## Protein content of nuclear extracts from wild-type female mouse embryonic stem cells (rows 1–260 of 4167)

Female mouse embryonic stem cells of a 129/Sv × Cast/EiJ hybrid line were metabolically labelled with light or heavy lysine and arginine. They were kept pluripotent with LIF, and with BMP4 once grown without feeder cells. Nuclear protein extracts were separated on gels and analysed by mass spectrometry. These wild-type cells served as the reference for cells lacking the E3 ubiquitin ligase RNF12, which marks the pluripotency factor REX1 for degradation during X chromosome inactivation.

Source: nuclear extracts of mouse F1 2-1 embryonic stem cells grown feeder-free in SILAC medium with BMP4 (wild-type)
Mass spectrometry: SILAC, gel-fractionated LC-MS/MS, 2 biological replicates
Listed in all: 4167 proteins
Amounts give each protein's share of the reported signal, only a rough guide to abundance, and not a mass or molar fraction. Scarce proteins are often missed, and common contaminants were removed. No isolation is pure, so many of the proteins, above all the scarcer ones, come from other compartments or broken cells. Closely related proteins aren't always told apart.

1. Actg1 [P63260]  1.9%, annotated in: cytoplasm and cytoskeleton
2. Mybbp1a [Q7TPV4]  1.7%, annotated in: nucleus and nucleolus
3. Npm1 [Q61937]  1.7%, annotated in: nucleus and nucleolus
4. Ncl [P09405]  1.5%, annotated in: nucleus and nucleolus
5. Eef1a1 [P10126]  1.4%, annotated in: cytoplasm and nucleus
6. Gapdh [P16858]  1.3%, annotated in: cytoplasm and cytosol
7. Eno1 [P17182]  1.3%, annotated in: cytoplasm and cell membrane
8. Ppia [P17742]  1.3%, annotated in: cytoplasm and secreted
9. Hsp90ab1 [P11499]  1.3%, annotated in: cytoplasm and melanosome
10. Eef2 [P58252]  1.2%, annotated in: cytoplasm and nucleus
11. Pkm [P52480]  1.2%, annotated in: cytoplasm and nucleus
12. Hspa8 [P63017]  1.1%, annotated in: cytoplasm and melanosome
13. Tuba1c [P68373]  1%, annotated in: cytoplasm and cytoskeleton
14. Hnrnpa1 [P49312]  1%, annotated in: nucleus and cytoplasm
15. Hsp90aa1 [P07901]  0.94%, annotated in: nucleus and cytoplasm
16. Top2a [Q01320]  0.93%, annotated in: cytoplasm and nucleus
17. Hspd1 [P63038]  0.78%, annotated in: mitochondrion
18. Hnrnpa3 [Q8BG05]  0.78%, annotated in: nucleus
19. Tubb4b [P68372]  0.75%, annotated in: cytoplasm and cytoskeleton
20. Ldha [P06151]  0.65%, annotated in: cytoplasm
21. Ptbp1 [P17225]  0.64%, annotated in: nucleus
22. Hnrnpk [P61979]  0.63%, annotated in: cytoplasm and nucleus
23. Set [Q9EQU5]  0.63%, annotated in: cytoplasm and cytosol
24. Trim28 [Q62318]  0.58%, annotated in: nucleus
25. Uba1 [Q02053]  0.57%, annotated in: cytoplasm and mitochondrion
26. Dync1h1 [Q9JHU4]  0.57%, annotated in: cytoplasm and cytoskeleton
27. Eif5a/Eif5a2 [P63242]  0.57%, annotated in: cytoplasm and nucleus
28. Aldoa [P05064]  0.57%, annotated in: cytoplasm and myofibril
29. Pgk1 [P09411]  0.56%, annotated in: cytoplasm and cytosol
30. Nono [Q99K48]  0.53%, annotated in: nucleus and nucleolus
31. Hnrnpu [Q8VEK3]  0.52%, annotated in: nucleus and chromosome
32. Ywhae [P62259]  0.5%, annotated in: nucleus and cytoplasm
33. Hnrnpa2b1 [O88569]  0.5%, annotated in: nucleus and nucleoplasm
34. Eif4a1 [P60843]  0.49%, annotated in: cytoplasm and perinuclear region
35. Fasn [P19096]  0.47%, annotated in: cytoplasm and melanosome
36. Ddx3x [Q62167]  0.47%, annotated in: cell membrane and nucleus
37. Parp1 [Q921K2]  0.44%
38. Pgam1 [Q9DBJ1]  0.44%
39. Cltc [Q68FD5]  0.41%, annotated in: cytoplasmic vesicle membrane and membrane
40. Hnrnpl [G5E924]  0.41%
41. Ipo5 [Q8BKC5]  0.41%, annotated in: cytoplasm and nucleus
42. Flna [Q8BTM8]  0.39%, annotated in: cytoplasm and cell cortex
43. Rps12 [P63323]  0.37%, annotated in: nucleus and nucleolus
44. Rps15 [P62843]  0.36%, annotated in: cytoplasm
45. Ckb [Q04447]  0.35%, annotated in: cytoplasm and cytosol
46. Rpl9 [P51410]  0.35%, annotated in: cytoplasm
47. Myh9 [Q8VDD5]  0.34%, annotated in: cytoplasm and cytoskeleton
48. Kpnb1 [P70168]  0.34%, annotated in: cytoplasm and nucleus
49. Actn4 [P57780]  0.34%, annotated in: nucleus and cytoplasm
50. Cct2 [P80314]  0.33%, annotated in: cytoplasm
51. Tcp1 [P11983]  0.33%, annotated in: cytoplasm and cytosol
52. Sptan1 [P16546]  0.33%, annotated in: cytoplasm and cytoskeleton
53. Cfl1 [P18760]  0.33%, annotated in: nucleus and cytoplasm
54. Cct6a [P80317]  0.32%, annotated in: cytoplasm
55. Snrpd1 [P62315]  0.32%, annotated in: cytoplasm and cytosol
56. Ddx21 [Q9JIK5]  0.31%, annotated in: nucleus and nucleolus
57. Tkt [P40142]  0.31%
58. Rps3 [P62908]  0.31%, annotated in: cytoplasm and nucleus
59. Snrnp200 [Q6P4T2]  0.31%, annotated in: nucleus
60. Vcp [Q01853]  0.31%, annotated in: cytoplasm and cytosol
61. Tubb5 [P99024]  0.31%, annotated in: cytoplasm and cytoskeleton
62. Rps7 [P62082]  0.3%, annotated in: cytoplasm and cytoskeleton
63. Rif1 [Q6PR54]  0.3%, annotated in: nucleus and chromosome
64. Msh6 [P54276]  0.3%, annotated in: nucleus and chromosome
65. Hspa4 [Q61316]  0.29%, annotated in: cytoplasm
66. Cct5 [P80316]  0.29%, annotated in: cytoplasm and cytoskeleton
67. Rbm3 [O89086]  0.29%, annotated in: nucleus and cytoplasm
68. Ddx5 [Q61656]  0.29%, annotated in: nucleus and nucleolus
69. Cad [B2RQC6]  0.29%, annotated in: cytoplasm and nucleus
70. Rps4x [P62702]  0.28%, annotated in: cytoplasm and nucleus
71. Rps17 [P63276]  0.28%, annotated in: cytoplasm and nucleus
72. Rpsa [P14206]  0.28%, annotated in: cell membrane and cytoplasm
73. Prpf8 [Q99PV0]  0.28%, annotated in: nucleus
74. Rplp1 [P47955]  0.27%
75. Eef1g [Q9D8N0]  0.27%
76. Mdn1 [A2ANY6]  0.27%
77. Mdh2 [P08249]  0.26%, annotated in: mitochondrion
78. Sfpq [Q8VIJ6]  0.26%, annotated in: nucleus and cytoplasm
79. Ywhaz [P63101]  0.26%, annotated in: cytoplasm and melanosome
80. Rps27a/Ubb/Ubc [P62983]  0.26%, annotated in: cytoplasm and nucleus
81. Rps2 [P25444]  0.26%, annotated in: cytoplasm and nucleus
82. Hnrnpab [Q99020]  0.26%, annotated in: nucleus and cytoplasm
83. Rpl7 [P14148]  0.25%, annotated in: cytoplasm
84. Tpt1 [P63028]  0.25%, annotated in: cytoplasm
85. Nasp [Q99MD9]  0.25%, annotated in: cytoplasm and nucleus
86. Eif3a [P23116]  0.24%, annotated in: cytoplasm and cytoskeleton
87. Pcna [P17918]  0.24%, annotated in: nucleus
88. Hist1h2bp/H2bc12/H2bc3/… [Q8CGP2]  0.23%, annotated in: nucleus and chromosome
89. Rack1 [P68040]  0.23%, annotated in: cell membrane and cytoplasm
90. Hnrnpf [Q9Z2X1]  0.23%, annotated in: nucleus and nucleoplasm
91. Cct4 [P80315]  0.22%, annotated in: cytoplasm and melanosome
92. Hsp90b1 [P08113]  0.22%, annotated in: endoplasmic reticulum and sarcoplasmic reticulum lumen
93. Pfn1 [P62962]  0.22%, annotated in: cytoplasm and cytoskeleton
94. Rps10 [P63325]  0.22%, annotated in: cytoplasm and nucleus
95. Tdh [Q8K3F7]  0.22%, annotated in: mitochondrion
96. Flnb [Q80X90]  0.21%, annotated in: cytoplasm and cell cortex
97. Kpna2 [P52293]  0.21%, annotated in: cytoplasm and nucleus
98. Rpl4 [Q9D8E6]  0.21%, annotated in: cytoplasm
99. Rplp0 [P14869]  0.21%, annotated in: nucleus and cytoplasm
100. Hnrnpd [Q60668]  0.21%, annotated in: nucleus and cytoplasm
101. Usp9x [P70398]  0.21%, annotated in: cytoplasm and cytosol
102. Ywhag [P61982]  0.21%, annotated in: cytoplasm and cytosol
103. Cct7 [P80313]  0.2%, annotated in: cytoplasm
104. Huwe1 [Q7TMY8]  0.2%, annotated in: cytoplasm and nucleus
105. Smarcc1 [P97496]  0.2%, annotated in: nucleus and cytoplasm
106. Npm3 [Q9CPP0]  0.2%, annotated in: nucleus and nucleolus
107. Hspb1 [P14602]  0.2%, annotated in: cytoplasm and nucleus
108. Ywhaq [P68254]  0.2%, annotated in: cytoplasm
109. Cct3 [P80318]  0.2%, annotated in: cytoplasm
110. Cse1l [Q9ERK4]  0.19%, annotated in: cytoplasm and nucleus
111. Msh2 [P43247]  0.19%, annotated in: nucleus and chromosome
112. Ran [P62827]  0.19%, annotated in: nucleus and cytoplasm
113. Rps5 [P97461]  0.19%, annotated in: cytoplasm and nucleus
114. Mcm3 [P25206]  0.19%, annotated in: nucleus and chromosome
115. Eef1b [O70251]  0.19%
116. Gcn1 [E9PVA8]  0.19%, annotated in: cytoplasm
117. Nudt21 [Q9CQF3]  0.19%, annotated in: nucleus and cytoplasm
118. Cct8 [P42932]  0.19%, annotated in: cytoplasm and cytoskeleton
119. Rpl3 [P27659]  0.19%, annotated in: nucleus and nucleolus
120. Prdx1 [P35700]  0.18%, annotated in: cytoplasm
121. H2ac12/Hist1h2af/H2ac25/… [Q8CGP6]  0.18%, annotated in: nucleus and chromosome
122. H4c1 [P62806]  0.17%, annotated in: nucleus and chromosome
123. Pdia3 [P27773]  0.17%, annotated in: endoplasmic reticulum and melanosome
124. Paics [Q9DCL9]  0.17%
125. Akap12 [Q9WTQ5]  0.17%, annotated in: cytoplasm and cytoskeleton
126. Vars1 [Q9Z1Q9]  0.17%
127. Ddx39a [Q8VDW0]  0.16%, annotated in: nucleus and cytoplasm
128. Rps24 [P62849]  0.16%, annotated in: cytoplasm and nucleus
129. Cand1 [Q6ZQ38]  0.16%, annotated in: cytoplasm and nucleus
130. Pdia6 [Q922R8]  0.16%, annotated in: endoplasmic reticulum and cell membrane
131. Rps8 [P62242]  0.16%, annotated in: cytoplasm and membrane
132. Gart [Q64737]  0.16%
133. Sptbn1 [Q62261]  0.16%, annotated in: cytoplasm and cytoskeleton
134. Hmgb2 [P30681]  0.16%, annotated in: nucleus and chromosome
135. Chd4 [Q6PDQ2]  0.16%, annotated in: nucleus and cytoplasm
136. Rpl15 [Q9CZM2]  0.16%, annotated in: cytoplasm
137. Prdx6 [O08709]  0.16%, annotated in: cytoplasm and lysosome
138. Sf3b1 [Q99NB9]  0.15%, annotated in: nucleus
139. Rpl6 [P47911]  0.15%, annotated in: cytoplasm and cytosol
140. Btf3 [Q64152]  0.15%, annotated in: cytoplasm and nucleus
141. Serbp1 [Q9CY58]  0.15%, annotated in: cytoplasm and nucleus
142. Rps3a [P97351]  0.15%, annotated in: cytoplasm and nucleus
143. Rpl22 [P67984]  0.15%, annotated in: cytoplasm
144. Syncrip [Q7TMK9]  0.15%, annotated in: nucleus and nucleoplasm
145. Rps13 [P62301]  0.15%, annotated in: cytoplasm and nucleus
146. Mif [P34884]  0.15%, annotated in: secreted and cytoplasm
147. Nme2 [Q01768]  0.15%, annotated in: cytoplasm and cell projection
148. G3bp1 [P97855]  0.14%, annotated in: cytoplasm and cytosol
149. H1-2 [P15864]  0.14%, annotated in: nucleus and chromosome
150. H1-1 [P43275]  0.14%, annotated in: nucleus and chromosome
151. Macf1 [Q9QXZ0]  0.14%, annotated in: cytoplasm and cytoskeleton
152. Eprs1 [Q8CGC7]  0.14%, annotated in: cytoplasm and cytosol
153. Mcm2 [P97310]  0.14%, annotated in: nucleus and chromosome
154. H3c2 [P84228]  0.14%, annotated in: nucleus and chromosome
155. Xpo1 [Q6P5F9]  0.14%, annotated in: cytoplasm and nucleus
156. Dhx9 [O70133]  0.14%, annotated in: nucleus and nucleoplasm
157. Matr3 [Q8K310]  0.13%, annotated in: nucleus
158. Ppp1ca [P62137]  0.13%, annotated in: cytoplasm and nucleus
159. Eif2s3x [Q9Z0N1]  0.13%, annotated in: cytoplasm and cytosol
160. Ass1 [P16460]  0.13%, annotated in: cytoplasm and cytosol
161. Sf3b3 [Q921M3]  0.13%, annotated in: nucleus
162. Ddx1 [Q91VR5]  0.13%, annotated in: nucleus and cytoplasm
163. Pa2g4 [P50580]  0.13%, annotated in: cytoplasm and nucleus
164. Gdi2 [Q61598]  0.13%, annotated in: cytoplasm and membrane
165. Arf1 [P84078]  0.13%, annotated in: Golgi and synapse
166. Mcm5 [P49718]  0.13%, annotated in: nucleus and chromosome
167. Pabpc1 [P29341]  0.13%, annotated in: cytoplasm and stress granule
168. Pdcd11 [Q6NS46]  0.13%, annotated in: nucleus and nucleolus
169. Actr3 [Q99JY9]  0.13%, annotated in: cytoplasm and cytoskeleton
170. Ilf2 [Q9CXY6]  0.13%, annotated in: nucleus and nucleolus
171. Tardbp [Q921F2]  0.12%, annotated in: nucleus and cytoplasm
172. Rcc2 [Q8BK67]  0.12%, annotated in: nucleus and nucleolus
173. Tpr [Q7M739]  0.12%
174. Ddx39b [Q9Z1N5]  0.12%, annotated in: nucleus and cytoplasm
175. Mcm7 [Q61881]  0.12%, annotated in: nucleus and chromosome
176. Ahcy [P50247]  0.12%, annotated in: cytoplasm and melanosome
177. Atp5f1b [P56480]  0.12%, annotated in: mitochondrion
178. Rpl18 [P35980]  0.12%, annotated in: cytoplasm and cytosol
179. U2af2 [P26369]  0.12%, annotated in: nucleus
180. Hspa5 [P20029]  0.12%, annotated in: endoplasmic reticulum and melanosome
181. Glrx3 [Q9CQM9]  0.12%, annotated in: cytoplasm and cytosol
182. Trip12 [G5E870]  0.12%, annotated in: nucleus and nucleoplasm
183. Eef1d [P57776]  0.12%, annotated in: nucleus
184. Nap1l1 [P28656]  0.12%, annotated in: nucleus and cytoplasm
185. Rpl10/Rpl10l [Q6ZWV3]  0.12%, annotated in: cytoplasm
186. Hyou1 [Q9JKR6]  0.12%, annotated in: endoplasmic reticulum
187. Atic [Q9CWJ9]  0.12%, annotated in: cytoplasm and cytosol
188. Tpi1 [P17751]  0.12%, annotated in: cytoplasm
189. Eif3f [Q9DCH4]  0.12%, annotated in: cytoplasm
190. Pcbp1 [P60335]  0.12%, annotated in: nucleus and cytoplasm
191. Rpl7a [P12970]  0.11%, annotated in: cytoplasm
192. Hprt1 [P00493]  0.11%, annotated in: cytoplasm
193. Rpl14 [Q9CR57]  0.11%, annotated in: cytoplasm
194. Rpl23 [P62830]  0.11%, annotated in: cytoplasm
195. Eif2s1 [Q6ZWX6]  0.11%, annotated in: cytoplasm and stress granule
196. Snd1 [Q78PY7]  0.11%, annotated in: cytoplasm and nucleus
197. Caprin1 [Q60865]  0.11%, annotated in: cytoplasm and cytoplasmic ribonucleoprotein granule
198. Srsf3 [P84104]  0.11%, annotated in: nucleus and cytoplasm
199. Mcm4 [P49717]  0.11%, annotated in: nucleus and chromosome
200. Acly [Q91V92]  0.11%, annotated in: cytoplasm and cytosol
201. Fkbp4 [P30416]  0.11%, annotated in: cytoplasm and cytosol
202. Eif5b [Q05D44]  0.11%, annotated in: cytoplasm
203. Ubr4 [A2AN08]  0.11%, annotated in: cytoplasm and cytoskeleton
204. Eif4h [Q9WUK2]  0.11%, annotated in: cytoplasm and perinuclear region
205. Rps15a [P62245]  0.11%, annotated in: cytoplasm and nucleus
206. Hnrnpa0 [Q9CX86]  0.11%, annotated in: nucleus
207. U2af1 [Q9D883]  0.11%, annotated in: nucleus
208. Rpl12 [P35979]  0.1%, annotated in: cytoplasm
209. Numa1 [E9Q7G0]  0.1%, annotated in: nucleus and nucleoplasm
210. Hspa9 [P38647]  0.1%, annotated in: mitochondrion and nucleus
211. Supt16h [Q920B9]  0.1%, annotated in: nucleus and chromosome
212. Pfas [Q5SUR0]  0.1%, annotated in: cytoplasm
213. Cdk1 [P11440]  0.1%, annotated in: nucleus and cytoplasm
214. Fus [P56959]  0.1%, annotated in: nucleus
215. Rpl10a [P53026]  0.099%, annotated in: cytoplasm
216. P4hb [P09103]  0.098%, annotated in: endoplasmic reticulum and melanosome
217. Psmd2 [Q8VDM4]  0.097%
218. Eif4g1 [Q6NZJ6]  0.097%, annotated in: cytoplasm and nucleus
219. Igf2bp1 [O88477]  0.097%, annotated in: nucleus and cytoplasm
220. Mcm6 [P97311]  0.096%, annotated in: nucleus and chromosome
221. Rps9 [Q6ZWN5]  0.096%, annotated in: cytoplasm and nucleus
222. Psma2 [P49722]  0.096%, annotated in: cytoplasm and nucleus
223. Ddx18 [Q8K363]  0.095%, annotated in: nucleus and nucleolus
224. Tln1 [P26039]  0.094%, annotated in: cell projection and ruffle membrane
225. Gsta4 [P24472]  0.094%, annotated in: cytoplasm
226. Rps14 [P62264]  0.094%, annotated in: cytoplasm and nucleus
227. Ppp2r1a [Q76MZ3]  0.093%, annotated in: cytoplasm and nucleus
228. Rpl17 [Q9CPR4]  0.093%, annotated in: cytoplasm
229. Snrnp70 [Q62376]  0.092%, annotated in: nucleus and nucleoplasm
230. Eif3b [Q8JZQ9]  0.092%, annotated in: cytoplasm and stress granule
231. Ssrp1 [Q08943]  0.092%, annotated in: nucleus and chromosome
232. Rpl31 [P62900]  0.092%, annotated in: cytoplasm
233. Iars1 [Q8BU30]  0.091%, annotated in: cytoplasm and cytosol
234. Naca [P70670]  0.091%, annotated in: cytoplasm and nucleus
235. Usp7 [Q6A4J8]  0.09%, annotated in: nucleus and cytoplasm
236. Eftud2 [O08810]  0.09%, annotated in: nucleus
237. Pebp1 [P70296]  0.09%, annotated in: cytoplasm
238. Rps18 [P62270]  0.089%, annotated in: cytoplasm
239. Mthfd1 [Q922D8]  0.089%, annotated in: cytoplasm
240. Pnp [P23492]  0.089%, annotated in: cytoplasm
241. Snrpe [P62305]  0.089%, annotated in: cytoplasm and cytosol
242. Stip1 [Q60864]  0.089%, annotated in: cytoplasm and nucleus
243. Ddb1 [Q3U1J4]  0.088%, annotated in: cytoplasm and nucleus
244. Rps23 [P62267]  0.088%, annotated in: cytoplasm and cytosol
245. Lars1 [Q8BMJ2]  0.088%, annotated in: cytoplasm
246. Aars1 [Q8BGQ7]  0.088%, annotated in: cytoplasm and nucleus
247. Eif3m [Q99JX4]  0.087%, annotated in: cytoplasm
248. Tagln2 [Q9WVA4]  0.087%
249. Apex1 [P28352]  0.085%, annotated in: nucleus and nucleolus
250. Rps19 [Q9CZX8]  0.085%, annotated in: cytoplasm and nucleus
251. Psma5 [Q9Z2U1]  0.085%, annotated in: cytoplasm and nucleus
252. Psmb1 [O09061]  0.084%, annotated in: cytoplasm and nucleus
253. Csnk2a1 [Q60737]  0.084%, annotated in: nucleus
254. Gpi [P06745]  0.084%, annotated in: cytoplasm and secreted
255. Park7 [Q99LX0]  0.083%, annotated in: cell membrane and cytoplasm
256. Smarca4 [Q3TKT4]  0.083%, annotated in: nucleus
257. Uggt1 [Q6P5E4]  0.083%, annotated in: endoplasmic reticulum
258. Eif2s2 [Q99L45]  0.083%, annotated in: cytoplasm and cytosol
259. Polr2h [Q923G2]  0.083%, annotated in: nucleus and nucleolus
260. Ncapd2 [A0A0R4J0H7]  0.082%

Nucleolar proteins such as Myb-binding protein 1A, nucleophosmin and nucleolin rank among the most abundant, together with hnRNPs, topoisomerase 2-alpha and TRIM28, as expected for nuclei of rapidly dividing stem cells. Glycolytic enzymes, translation factors, chaperones and cytoskeletal proteins are also prominent, so this is a crude nuclear extract that carries a good deal of cytoplasmic material.